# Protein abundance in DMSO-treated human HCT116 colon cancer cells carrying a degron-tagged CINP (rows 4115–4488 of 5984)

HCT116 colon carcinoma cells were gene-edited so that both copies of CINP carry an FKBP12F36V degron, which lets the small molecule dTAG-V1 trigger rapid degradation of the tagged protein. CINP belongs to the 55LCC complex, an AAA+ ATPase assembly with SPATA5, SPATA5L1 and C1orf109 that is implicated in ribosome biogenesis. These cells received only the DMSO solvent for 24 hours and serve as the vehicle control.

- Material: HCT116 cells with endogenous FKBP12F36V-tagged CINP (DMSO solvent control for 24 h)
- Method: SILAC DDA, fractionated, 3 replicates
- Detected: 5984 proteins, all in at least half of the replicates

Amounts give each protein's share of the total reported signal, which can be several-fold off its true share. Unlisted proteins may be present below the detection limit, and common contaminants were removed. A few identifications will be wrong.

| rank | symbol | name | amount (ppm) |
| --- | --- | --- | --- |
| 4115 | TBC1D22B | TBC1 domain family member 22B | 12 |
| 4116 | COX15 | Heme A synthase COX15 | 12 |
| 4117 | APTX | Aprataxin | 12 |
| 4118 | SS18 | Protein SSXT | 12 |
| 4119 | USP3 | Ubiquitin carboxyl-terminal hydrolase 3 | 12 |
| 4120 | FRA10AC1 | Protein FRA10AC1 | 12 |
| 4121 | CHCHD4 | Mitochondrial intermembrane space import and assembly protein 40 | 12 |
| 4122 | COA4 | Cytochrome c oxidase assembly factor 4 homolog, mitochondrial | 12 |
| 4123 | PDZD11 | PDZ domain-containing protein 11 | 12 |
| 4124 | HEATR3 | HEAT repeat-containing protein 3 | 12 |
| 4125 | PKP4 | Plakophilin-4 | 12 |
| 4126 | PSMG4 | Proteasome assembly chaperone 4 | 12 |
| 4127 | RSBN1L | Lysine-specific demethylase RSBN1L | 12 |
| 4128 | TMEM165 | Putative divalent cation/proton antiporter TMEM165 | 12 |
| 4129 | CBX4 | E3 SUMO-protein ligase CBX4 | 12 |
| 4130 | INTS10 | Integrator complex subunit 10 | 12 |
| 4131 | ELP2 | Elongator complex protein 2 | 12 |
| 4132 | ADPGK | ADP-dependent glucokinase | 12 |
| 4133 | PITHD1 | PITH domain-containing protein 1 | 12 |
| 4134 | MLST8 | Target of rapamycin complex subunit LST8 | 12 |
| 4135 | ATP1A3 | Sodium/potassium-transporting ATPase subunit alpha-3 | 12 |
| 4136 | NEPRO | Nucleolus and neural progenitor protein | 12 |
| 4137 | NUDT6 | Nucleoside diphosphate-linked moiety X motif 6 | 12 |
| 4138 | ASF1A | Histone chaperone ASF1A | 12 |
| 4139 | AP5B1 | AP-5 complex subunit beta-1 | 12 |
| 4140 | SELENOI | Ethanolaminephosphotransferase 1 | 12 |
| 4141 | RAD18 | E3 ubiquitin-protein ligase RAD18 | 12 |
| 4142 | TRIM65 | E3 ubiquitin-protein ligase TRIM65 | 12 |
| 4143 | ATP13A3 | Polyamine-transporting ATPase 13A3 | 12 |
| 4144 | PTRH1 | Peptidyl-tRNA hydrolase | 12 |
| 4145 | CYFIP2 | Cytoplasmic FMR1-interacting protein 2 | 12 |
| 4146 | HIGD1A | HIG1 domain family member 1A, mitochondrial | 12 |
| 4147 | FLAD1 | FAD synthase | 12 |
| 4148 | PLA2G4A | Cytosolic phospholipase A2 | 12 |
| 4149 | RIPK2 | Receptor-interacting serine/threonine-protein kinase 2 | 12 |
| 4150 | MGMT | Methylated-DNA--protein-cysteine methyltransferase | 12 |
| 4151 | TFDP1 | Transcription factor Dp-1 | 12 |
| 4152 | NBAS | NBAS subunit of NRZ tethering complex | 12 |
| 4153 | TTC5 | Tetratricopeptide repeat protein 5 | 12 |
| 4154 | EP400 | E1A-binding protein p400 | 12 |
| 4155 | TRAPPC6B | Trafficking protein particle complex subunit 6B | 12 |
| 4156 | VAMP2 | Vesicle-associated membrane protein 2 | 12 |
| 4157 | METTL5 | rRNA N(6)-adenosine-methyltransferase METTL5 | 12 |
| 4158 | NFYA | Nuclear transcription factor Y subunit alpha | 12 |
| 4159 | PUSL1 | tRNA pseudouridine synthase-like 1 | 12 |
| 4160 | THEM4 | Acyl-coenzyme A thioesterase THEM4 | 12 |
| 4161 | HSD17B7 | 3-keto-steroid reductase/17-beta-hydroxysteroid dehydrogenase 7 | 12 |
| 4162 | TIMMDC1 | Complex I assembly factor TIMMDC1, mitochondrial | 12 |
| 4163 | CLPTM1L | Lipid scramblase CLPTM1L | 12 |
| 4164 | SPC24 | Kinetochore protein Spc24 | 12 |
| 4165 | TMEM70 | Transmembrane protein 70, mitochondrial | 12 |
| 4166 | THADA | tRNA (32-2'-O)-methyltransferase regulator THADA | 12 |
| 4167 | ONECUT3/ONECUT2 | One cut domain family member 3 | 12 |
| 4168 | EPM2AIP1 | EPM2A-interacting protein 1 | 12 |
| 4169 | DHRS3 | Short-chain dehydrogenase/reductase 3 | 12 |
| 4170 | REEP4 | Receptor expression-enhancing protein 4 | 12 |
| 4171 | JAGN1 | Protein jagunal homolog 1 | 12 |
| 4172 | SIL1 | Nucleotide exchange factor SIL1 | 12 |
| 4173 | FIBP | Acidic fibroblast growth factor intracellular-binding protein | 12 |
| 4174 | SPAG7 | Sperm-associated antigen 7 | 12 |
| 4175 | ARVCF | Splicing regulator ARVCF | 12 |
| 4176 | ORC3 | Origin recognition complex subunit 3 | 12 |
| 4177 | PPP6R2 | Serine/threonine-protein phosphatase 6 regulatory subunit 2 | 12 |
| 4178 | ADGRE5 | Adhesion G protein-coupled receptor E5 | 12 |
| 4179 | THAP12 | 52 kDa repressor of the inhibitor of the protein kinase | 12 |
| 4180 | SIRT5 | NAD-dependent protein deacylase sirtuin-5, mitochondrial | 12 |
| 4181 | ATP2A3 | Sarcoplasmic/endoplasmic reticulum calcium ATPase 3 | 12 |
| 4182 | SLC29A1 | Equilibrative nucleoside transporter 1 | 12 |
| 4183 | NKTR | NK-tumor recognition protein | 12 |
| 4184 | SLC39A10 | Zinc transporter ZIP10 | 12 |
| 4185 | CCNL1 | Cyclin-L1 | 12 |
| 4186 | OVCA2 | Esterase OVCA2 | 12 |
| 4187 | NEDD4L | E3 ubiquitin-protein ligase NEDD4-like | 12 |
| 4188 | ESS2 | Splicing factor ESS-2 homolog | 12 |
| 4189 | DDA1 | DET1- and DDB1-associated protein 1 | 12 |
| 4190 | MRPL22 | Large ribosomal subunit protein uL22m | 12 |
| 4191 | EPN2 | Epsin-2 | 12 |
| 4192 | METTL1 | tRNA (guanine-N(7)-)-methyltransferase | 12 |
| 4193 | SMYD3 | Histone-lysine N-methyltransferase SMYD3 | 12 |
| 4194 | RMND1 | Required for meiotic nuclear division protein 1 homolog | 11 |
| 4195 | RAB8B | Ras-related protein Rab-8B | 11 |
| 4196 | RIOK2 | Serine/threonine-protein kinase RIO2 | 11 |
| 4197 | KIF14 | Kinesin-like protein KIF14 | 11 |
| 4198 | VPS51 | Vacuolar protein sorting-associated protein 51 homolog | 11 |
| 4199 | MSX2 | Homeobox protein MSX-2 | 11 |
| 4200 | GLE1 | mRNA export factor GLE1 | 11 |
| 4201 | ARHGAP10 | Rho GTPase-activating protein 10 | 11 |
| 4202 | MSTO1 | Protein misato homolog 1 | 11 |
| 4203 | LRRC42 | Leucine-rich repeat-containing protein 42 | 11 |
| 4204 | ATXN7L3B | Ataxin-7-like protein 3B | 11 |
| 4205 | EFR3A | Protein EFR3 homolog A | 11 |
| 4206 | RHOT1 | Mitochondrial Rho GTPase 1 | 11 |
| 4207 | GABPA | GA-binding protein alpha chain | 11 |
| 4208 | PACS1 | Phosphofurin acidic cluster sorting protein 1 | 11 |
| 4209 | MTERF4 | Transcription termination factor 4, mitochondrial | 11 |
| 4210 | CCDC85C | Coiled-coil domain-containing protein 85C | 11 |
| 4211 | TOLLIP | Toll-interacting protein | 11 |
| 4212 | PRPF18 | Pre-mRNA-splicing factor 18 | 11 |
| 4213 | FZD6 | Frizzled-6 | 11 |
| 4214 | SH3BP4 | SH3 domain-binding protein 4 | 11 |
| 4215 | KAT7 | Histone acetyltransferase KAT7 | 11 |
| 4216 | NCS1 | Neuronal calcium sensor 1 | 11 |
| 4217 | MET | Hepatocyte growth factor receptor | 11 |
| 4218 | ESRP2 | Epithelial splicing regulatory protein 2 | 11 |
| 4219 | DNAJC16 | DnaJ homolog subfamily C member 16 | 11 |
| 4220 | WDR6 | tRNA (34-2'-O)-methyltransferase regulator WDR6 | 11 |
| 4221 | UPF3B | Regulator of nonsense transcripts 3B | 11 |
| 4222 | C1orf50 | Uncharacterized protein C1orf50 | 11 |
| 4223 | GSK3B | Glycogen synthase kinase-3 beta | 11 |
| 4224 | ZNF24 | Zinc finger protein 24 | 11 |
| 4225 | ZNF281 | Zinc finger protein 281 | 11 |
| 4226 | RNF114 | E3 ubiquitin-protein ligase RNF114 | 11 |
| 4227 | STAG1 | Cohesin subunit SA-1 | 11 |
| 4228 | USP34 | Ubiquitin carboxyl-terminal hydrolase 34 | 11 |
| 4229 | AP3M2 | AP-3 complex subunit mu-2 | 11 |
| 4230 | YIPF6 | Protein YIPF6 | 11 |
| 4231 | SLC2A6 | Solute carrier family 2, facilitated glucose transporter member 6 | 11 |
| 4232 | RFX1 | MHC class II regulatory factor RFX1 | 11 |
| 4233 | LGALS8 | Galectin-8 | 11 |
| 4234 | TOR1B | Torsin-1B | 11 |
| 4235 | GLOD4 | Glyoxalase domain-containing protein 4 | 11 |
| 4236 | MED29 | Mediator of RNA polymerase II transcription subunit 29 | 11 |
| 4237 | SCARB2 | Lysosome membrane protein 2 | 11 |
| 4238 | SNX17 | Sorting nexin-17 | 11 |
| 4239 | FAS | Tumor necrosis factor receptor superfamily member 6 | 11 |
| 4240 | PPP1R11 | E3 ubiquitin-protein ligase PPP1R11 | 11 |
| 4241 | CDCA2 | Cell division cycle-associated protein 2 | 11 |
| 4242 | C1orf52 | UPF0690 protein C1orf52 | 11 |
| 4243 | ORMDL2 | ORM1-like protein 2 | 11 |
| 4244 | MORC3 | MORC family CW-type zinc finger protein 3 | 11 |
| 4245 | SLC12A4 | Solute carrier family 12 member 4 | 11 |
| 4246 | SIRT6 | NAD-dependent protein deacylase sirtuin-6 | 11 |
| 4247 | MED13L | Mediator of RNA polymerase II transcription subunit 13-like | 11 |
| 4248 | POGLUT1 | Protein O-glucosyltransferase 1 | 11 |
| 4249 | RPAP1 | RNA polymerase II-associated protein 1 | 11 |
| 4250 | EEFSEC | Selenocysteine-specific elongation factor | 11 |
| 4251 | ZNF668 | Zinc finger protein 668 | 11 |
| 4252 | MAP7D1 | MAP7 domain-containing protein 1 | 11 |
| 4253 | ARG2 | Arginase-2, mitochondrial | 11 |
| 4254 | EREG | Proepiregulin | 11 |
| 4255 | CHAC2 | Glutathione-specific gamma-glutamylcyclotransferase 2 | 11 |
| 4256 | HERC4 | Probable E3 ubiquitin-protein ligase HERC4 | 11 |
| 4257 | NUF2 | Kinetochore protein Nuf2 | 11 |
| 4258 | CDK7 | Cyclin-dependent kinase 7 | 11 |
| 4259 | AARS2 | Alanine--tRNA ligase, mitochondrial | 11 |
| 4260 | NSMCE4A | Non-structural maintenance of chromosomes element 4 homolog A | 11 |
| 4261 | UBXN6 | UBX domain-containing protein 6 | 11 |
| 4262 | RGN | Regucalcin | 11 |
| 4263 | PARD6B | Partitioning defective 6 homolog beta | 11 |
| 4264 | TXNRD2 | Thioredoxin reductase 2, mitochondrial | 11 |
| 4265 | STX10 | Syntaxin-10 | 11 |
| 4266 | TNFRSF6B | Tumor necrosis factor receptor superfamily member 6B | 11 |
| 4267 | UBE2D1/UBE2D4 | Ubiquitin-conjugating enzyme E2 D1 | 11 |
| 4268 | CCDC93 | Coiled-coil domain-containing protein 93 | 11 |
| 4269 | MAPK13 | Mitogen-activated protein kinase 13 | 11 |
| 4270 | UQCR10 | Cytochrome b-c1 complex subunit 9 | 11 |
| 4271 | MTCH1 | Mitochondrial carrier homolog 1 | 11 |
| 4272 | KATNAL1 | Katanin p60 ATPase-containing subunit A-like 1 | 11 |
| 4273 | TP53I3 | Quinone oxidoreductase PIG3 | 11 |
| 4274 | COG5 | Conserved oligomeric Golgi complex subunit 5 | 11 |
| 4275 | AUH | Methylglutaconyl-CoA hydratase, mitochondrial | 11 |
| 4276 | SPRYD7 | SPRY domain-containing protein 7 | 11 |
| 4277 | METTL14 | N(6)-adenosine-methyltransferase non-catalytic subunit METTL14 | 11 |
| 4278 | CASC3 | Protein CASC3 | 11 |
| 4279 | DTNBP1 | Dysbindin | 11 |
| 4280 | ASAP1 | Arf-GAP with SH3 domain, ANK repeat and PH domain-containing protein 1 | 11 |
| 4281 | MRE11 | Double-strand break repair protein MRE11 | 11 |
| 4282 | NF1 | Neurofibromin | 11 |
| 4283 | CHMP2A | Charged multivesicular body protein 2a | 10 |
| 4284 | TIMM29 | Mitochondrial import inner membrane translocase subunit Tim29 | 10 |
| 4285 | LIAS | Lipoyl synthase, mitochondrial | 10 |
| 4286 | BMP4 | Bone morphogenetic protein 4 | 10 |
| 4287 | MELTF | Melanotransferrin | 10 |
| 4288 | MUL1 | Mitochondrial ubiquitin ligase activator of NFKB 1 | 10 |
| 4289 | TIMM23 | Mitochondrial import inner membrane translocase subunit Tim23 | 10 |
| 4290 | E2F4 | Transcription factor E2F4 | 10 |
| 4291 | ADAT3 | Probable inactive tRNA-specific adenosine deaminase-like protein 3 | 10 |
| 4292 | ERI3 | ERI1 exoribonuclease 3 | 10 |
| 4293 | HOMER1 | Homer protein homolog 1 | 10 |
| 4294 | HEXA | Beta-hexosaminidase subunit alpha | 10 |
| 4295 | TOPBP1 | DNA topoisomerase 2-binding protein 1 | 10 |
| 4296 | NSMCE3 | Non-structural maintenance of chromosomes element 3 homolog | 10 |
| 4297 | PRAF2 | PRA1 family protein 2 | 10 |
| 4298 | FOSL2 | Fos-related antigen 2 | 10 |
| 4299 | TAF5 | Transcription initiation factor TFIID subunit 5 | 10 |
| 4300 | FRYL | Protein furry homolog-like | 10 |
| 4301 | MAP2K7 | Dual specificity mitogen-activated protein kinase kinase 7 | 10 |
| 4302 | CNNM3 | Metal transporter CNNM3 | 10 |
| 4303 | GDPGP1 | GDP-D-glucose phosphorylase 1 | 10 |
| 4304 | BCS1L | Mitochondrial chaperone BCS1 | 10 |
| 4305 | RSRC2 | Arginine/serine-rich coiled-coil protein 2 | 10 |
| 4306 | B2M | Beta-2-microglobulin | 10 |
| 4307 | PIP4K2B | Phosphatidylinositol 5-phosphate 4-kinase type-2 beta | 10 |
| 4308 | SLAIN2 | SLAIN motif-containing protein 2 | 10 |
| 4309 | CENPB | Major centromere autoantigen B | 10 |
| 4310 | TADA2B | Transcriptional adapter 2-beta | 10 |
| 4311 | SNRNP27 | U4/U6.U5 small nuclear ribonucleoprotein 27 kDa protein | 10 |
| 4312 | PYGO2 | Pygopus homolog 2 | 10 |
| 4313 | NDUFA11 | NADH dehydrogenase [ubiquinone] 1 alpha subcomplex subunit 11 | 10 |
| 4314 | WIPF2 | WAS/WASL-interacting protein family member 2 | 10 |
| 4315 | TAF7 | Transcription initiation factor TFIID subunit 7 | 10 |
| 4316 | RABL6 | Rab-like protein 6 | 10 |
| 4317 | NOTCH1 | Neurogenic locus notch homolog protein 1 | 10 |
| 4318 | CEP55 | Centrosomal protein of 55 kDa | 10 |
| 4319 | RBM38 | RNA-binding protein 38 | 10 |
| 4320 | MYO5B | Unconventional myosin-Vb | 10 |
| 4321 | STAM2 | Signal transducing adapter molecule 2 | 10 |
| 4322 | OCRL | Inositol polyphosphate 5-phosphatase OCRL | 10 |
| 4323 | NCDN | Neurochondrin | 10 |
| 4324 | GMPR | GMP reductase 1 | 10 |
| 4325 | ATG7 | Ubiquitin-like modifier-activating enzyme ATG7 | 10 |
| 4326 | RSRC1 | Serine/Arginine-related protein 53 | 10 |
| 4327 | AP4E1 | AP-4 complex subunit epsilon-1 | 10 |
| 4328 | MVK | Mevalonate kinase | 10 |
| 4329 | ABHD12 | Lysophosphatidylserine lipase ABHD12 | 10 |
| 4330 | TGIF1 | Homeobox protein TGIF1 | 10 |
| 4331 | GGA3 | ADP-ribosylation factor-binding protein GGA3 | 10 |
| 4332 | ZBTB21 | Zinc finger and BTB domain-containing protein 21 | 10 |
| 4333 | DVL2 | Segment polarity protein dishevelled homolog DVL-2 | 10 |
| 4334 | MRPL34 | Large ribosomal subunit protein bL34m | 10 |
| 4335 | TAX1BP1 | Tax1-binding protein 1 | 10 |
| 4336 | BABAM1 | BRISC and BRCA1-A complex member 1 | 10 |
| 4337 | MED24 | Mediator of RNA polymerase II transcription subunit 24 | 10 |
| 4338 | DOCK9 | Dedicator of cytokinesis protein 9 | 10 |
| 4339 | SLC25A20 | Mitochondrial carnitine/acylcarnitine carrier protein | 9.9 |
| 4340 | NUDT1 | Oxidized purine nucleoside triphosphate hydrolase | 9.9 |
| 4341 | TUT7 | Terminal uridylyltransferase 7 | 9.9 |
| 4342 | SEC11C | Signal peptidase complex catalytic subunit SEC11C | 9.9 |
| 4343 | CNOT10 | CCR4-NOT transcription complex subunit 10 | 9.9 |
| 4344 | PTPRE | Receptor-type tyrosine-protein phosphatase epsilon | 9.9 |
| 4345 | BUB1B | Mitotic checkpoint serine/threonine-protein kinase BUB1 beta | 9.9 |
| 4346 | QKI | KH domain-containing RNA-binding protein QKI | 9.9 |
| 4347 | RCC1L | RCC1-like G exchanging factor-like protein | 9.9 |
| 4348 | DSN1 | Kinetochore-associated protein DSN1 homolog | 9.9 |
| 4349 | SMC5 | Structural maintenance of chromosomes protein 5 | 9.9 |
| 4350 | DERA | Deoxyribose-phosphate aldolase | 9.8 |
| 4351 | GTF2A2 | Transcription initiation factor IIA subunit 2 | 9.8 |
| 4352 | LSS | Lanosterol synthase | 9.8 |
| 4353 | LRCH1 | Leucine-rich repeat and calponin homology domain-containing protein 1 | 9.8 |
| 4354 | PLEKHF2 | Pleckstrin homology domain-containing family F member 2 | 9.8 |
| 4355 | CCNA2 | Cyclin-A2 | 9.8 |
| 4356 | CHLSN | Protein cholesin | 9.8 |
| 4357 | COA6 | Cytochrome c oxidase assembly factor 6 homolog | 9.8 |
| 4358 | RNF10 | E3 ubiquitin-protein ligase RNF10 | 9.8 |
| 4359 | GKAP1 | G kinase-anchoring protein 1 | 9.7 |
| 4360 | ACTR5 | Actin-related protein 5 | 9.7 |
| 4361 | TANC2 | Protein TANC2 | 9.7 |
| 4362 | C17orf75 | Protein Njmu-R1 | 9.7 |
| 4363 | ABHD5 | 1-acylglycerol-3-phosphate O-acyltransferase ABHD5 | 9.7 |
| 4364 | SMG9 | Nonsense-mediated mRNA decay factor SMG9 | 9.7 |
| 4365 | CASP3 | Caspase-3 | 9.7 |
| 4366 | MGST1 | Microsomal glutathione S-transferase 1 | 9.7 |
| 4367 | ATPAF2 | ATP synthase mitochondrial F1 complex assembly factor 2 | 9.7 |
| 4368 | MT-CO3 | Cytochrome c oxidase subunit 3 | 9.7 |
| 4369 | ANKRD54 | Ankyrin repeat domain-containing protein 54 | 9.7 |
| 4370 | RIPK1 | Receptor-interacting serine/threonine-protein kinase 1 | 9.7 |
| 4371 | TCF20 | Transcription factor 20 | 9.7 |
| 4372 | GOLPH3L | Golgi phosphoprotein 3-like | 9.7 |
| 4373 | SEZ6L2 | Seizure 6-like protein 2 | 9.6 |
| 4374 | CFAP298 | Cilia- and flagella-associated protein 298 | 9.6 |
| 4375 | MAFF | Transcription factor MafF | 9.6 |
| 4376 | TTN | Titin | 9.6 |
| 4377 | F13A1 | Coagulation factor XIII A chain | 9.6 |
| 4378 | NDFIP1 | NEDD4 family-interacting protein 1 | 9.6 |
| 4379 | ORC5 | Origin recognition complex subunit 5 | 9.6 |
| 4380 | JAG2 | Protein jagged-2 | 9.6 |
| 4381 | POLR3F | DNA-directed RNA polymerase III subunit RPC6 | 9.6 |
| 4382 | OSGEPL1 | tRNA N6-adenosine threonylcarbamoyltransferase, mitochondrial | 9.6 |
| 4383 | SRCAP | Helicase SRCAP | 9.6 |
| 4384 | LNPK | Endoplasmic reticulum junction formation protein lunapark | 9.6 |
| 4385 | CCZ1B/CCZ1 | Vacuolar fusion protein CCZ1 homolog B | 9.6 |
| 4386 | ZNF629 | Zinc finger protein 629 | 9.6 |
| 4387 | ZNF768 | Zinc finger protein 768 | 9.6 |
| 4388 | TMEM30A | Cell cycle control protein 50A | 9.6 |
| 4389 | GPATCH1 | G patch domain-containing protein 1 | 9.5 |
| 4390 | SAP30 | Histone deacetylase complex subunit SAP30 | 9.5 |
| 4391 | DUSP9 | Dual specificity protein phosphatase 9 | 9.5 |
| 4392 | MKKS | Alternative protein MKKS | 9.5 |
| 4393 | ODR4 | Protein odr-4 homolog | 9.5 |
| 4394 | POLR3G | DNA-directed RNA polymerase III subunit RPC7 | 9.5 |
| 4395 | STXBP4 | Syntaxin-binding protein 4 | 9.5 |
| 4396 | BRAP | BRCA1-associated protein | 9.5 |
| 4397 | RICTOR | Rapamycin-insensitive companion of mTOR | 9.5 |
| 4398 | MACROD1 | ADP-ribose glycohydrolase MACROD1 | 9.5 |
| 4399 | INTS14 | Integrator complex subunit 14 | 9.4 |
| 4400 | ALAD | Delta-aminolevulinic acid dehydratase | 9.4 |
| 4401 | NSL1 | Kinetochore-associated protein NSL1 homolog | 9.4 |
| 4402 | SENP3 | Sentrin-specific protease 3 | 9.4 |
| 4403 | PCF11 | Pre-mRNA cleavage complex 2 protein Pcf11 | 9.4 |
| 4404 | ISOC2 | Isochorismatase domain-containing protein 2 | 9.4 |
| 4405 | PRRC2B | Protein PRRC2B | 9.4 |
| 4406 | RPP14 | Ribonuclease P protein subunit p14 | 9.4 |
| 4407 | GCC1 | GRIP and coiled-coil domain-containing protein 1 | 9.3 |
| 4408 | CDC42EP4 | Cdc42 effector protein 4 | 9.3 |
| 4409 | YIF1B | Protein YIF1B | 9.3 |
| 4410 | IAH1 | Isoamyl acetate-hydrolyzing esterase 1 homolog | 9.3 |
| 4411 | SPRED2 | Sprouty-related, EVH1 domain-containing protein 2 | 9.3 |
| 4412 | PEX19 | Peroxisomal biogenesis factor 19 | 9.3 |
| 4413 | PPP1R18 | Phostensin | 9.3 |
| 4414 | SLC30A1 | Proton-coupled zinc antiporter SLC30A1 | 9.3 |
| 4415 | MAN1A1 | Mannosyl-oligosaccharide 1,2-alpha-mannosidase IA | 9.3 |
| 4416 | TTC17 | Tetratricopeptide repeat protein 17 | 9.3 |
| 4417 | NAV1 | Neuron navigator 1 | 9.3 |
| 4418 | VANGL1 | Vang-like protein 1 | 9.3 |
| 4419 | CD81 | CD81 antigen | 9.3 |
| 4420 | COX7B | Cytochrome c oxidase subunit 7B, mitochondrial | 9.3 |
| 4421 | CUEDC2 | CUE domain-containing protein 2 | 9.3 |
| 4422 | COG6 | Conserved oligomeric Golgi complex subunit 6 | 9.3 |
| 4423 | GPATCH8 | G patch domain-containing protein 8 | 9.3 |
| 4424 | MYO5C | Unconventional myosin-Vc | 9.3 |
| 4425 | ERICH5 | Glutamate-rich protein 5 | 9.2 |
| 4426 | SP1 | Transcription factor Sp1 | 9.2 |
| 4427 | AIF1L | Allograft inflammatory factor 1-like | 9.2 |
| 4428 | PLEKHA1 | Pleckstrin homology domain-containing family A member 1 | 9.2 |
| 4429 | MICB | MHC class I polypeptide-related sequence B | 9.2 |
| 4430 | RBPMS | RNA-binding protein with multiple splicing | 9.2 |
| 4431 | MTNAP1 | Mitochondrial nucleoid-associated protein 1 | 9.2 |
| 4432 | NACC1 | Nucleus accumbens-associated protein 1 | 9.2 |
| 4433 | NKAPD1 | Uncharacterized protein NKAPD1 | 9.2 |
| 4434 | PCGF6 | Polycomb group RING finger protein 6 | 9.2 |
| 4435 | FHL1 | Four and a half LIM domains protein 1 | 9.2 |
| 4436 | PSEN1 | Presenilin-1 | 9.2 |
| 4437 | FAM8A1 | Protein FAM8A1 | 9.2 |
| 4438 | ICMT | Protein-S-isoprenylcysteine O-methyltransferase | 9.2 |
| 4439 | NOTCH2 | Neurogenic locus notch homolog protein 2 | 9.1 |
| 4440 | APIP | Methylthioribulose-1-phosphate dehydratase | 9.1 |
| 4441 | SPRY4 | Protein sprouty homolog 4 | 9.1 |
| 4442 | TUT1 | Speckle targeted PIP5K1A-regulated poly(A) polymerase | 9.1 |
| 4443 | AURKB | Aurora kinase B | 9.1 |
| 4444 | RETREG3 | Reticulophagy regulator 3 | 9.1 |
| 4445 | KIF3B | Kinesin-like protein KIF3B | 9.1 |
| 4446 | RNF13 | E3 ubiquitin-protein ligase RNF13 | 9.1 |
| 4447 | SERF2 | Small EDRK-rich factor 2 | 9.1 |
| 4448 | SNX4 | Sorting nexin-4 | 9.1 |
| 4449 | RP9 | Retinitis pigmentosa 9 protein | 9.1 |
| 4450 | SH2D3A | SH2 domain-containing protein 3A | 9.1 |
| 4451 | OSBPL10 | Oxysterol-binding protein-related protein 10 | 9 |
| 4452 | UBE2E2/UBE2E3 | Ubiquitin-conjugating enzyme E2 E2 | 9 |
| 4453 | GPAT3 | Glycerol-3-phosphate acyltransferase 3 | 9 |
| 4454 | LYRM1 | LYR motif-containing protein 1 | 9 |
| 4455 | MLLT1 | Protein ENL | 9 |
| 4456 | MED30 | Mediator of RNA polymerase II transcription subunit 30 | 9 |
| 4457 | PATL1 | Protein PAT1 homolog 1 | 9 |
| 4458 | RBMS2 | RNA-binding motif, single-stranded-interacting protein 2 | 9 |
| 4459 | SNUPN | Snurportin-1 | 9 |
| 4460 | AP1G2 | AP-1 complex subunit gamma-like 2 | 9 |
| 4461 | MTFR1L | Mitochondrial fission regulator 1-like | 9 |
| 4462 | FADS3 | Fatty acid desaturase 3 | 9 |
| 4463 | UFC1 | Ubiquitin-fold modifier-conjugating enzyme 1 | 9 |
| 4464 | MOCS3 | Adenylyltransferase and sulfurtransferase MOCS3 | 8.9 |
| 4465 | CDKAL1 | Threonylcarbamoyladenosine tRNA methylthiotransferase | 8.9 |
| 4466 | AJUBA | LIM domain-containing protein ajuba | 8.9 |
| 4467 | INO80 | Chromatin-remodeling ATPase INO80 | 8.9 |
| 4468 | DLGAP4 | Disks large-associated protein 4 | 8.9 |
| 4469 | PHLDB1 | Pleckstrin homology-like domain family B member 1 | 8.9 |
| 4470 | INIP | SOSS complex subunit C | 8.9 |
| 4471 | CEP85 | Centrosomal protein of 85 kDa | 8.9 |
| 4472 | ARID4B | AT-rich interactive domain-containing protein 4B | 8.9 |
| 4473 | SMC6 | Structural maintenance of chromosomes protein 6 | 8.9 |
| 4474 | PLIN2 | Perilipin-2 | 8.9 |
| 4475 | CIT | Citron Rho-interacting kinase | 8.9 |
| 4476 | MTMR6 | Phosphatidylinositol-3,5-bisphosphate 3-phosphatase MTMR6 | 8.9 |
| 4477 | ADAM17 | Disintegrin and metalloproteinase domain-containing protein 17 | 8.9 |
| 4478 | USP4 | Ubiquitin carboxyl-terminal hydrolase 4 | 8.9 |
| 4479 | CYB5R2 | NADH-cytochrome b5 reductase 2 | 8.9 |
| 4480 | VRK2 | Serine/threonine-protein kinase VRK2 | 8.8 |
| 4481 | GNPDA2 | Glucosamine-6-phosphate deaminase 2 | 8.8 |
| 4482 | STXBP6 | Syntaxin-binding protein 6 | 8.8 |
| 4483 | NFIA | Nuclear factor 1 A-type | 8.8 |
| 4484 | SENP6 | Sentrin-specific protease 6 | 8.8 |
| 4485 | TAOK3 | Serine/threonine-protein kinase TAO3 | 8.8 |
| 4486 | R3HCC1 | R3H and coiled-coil domain-containing protein 1 | 8.8 |
| 4487 | FNTB | Protein farnesyltransferase subunit beta | 8.8 |
| 4488 | SPAG5 | Sperm-associated antigen 5 | 8.8 |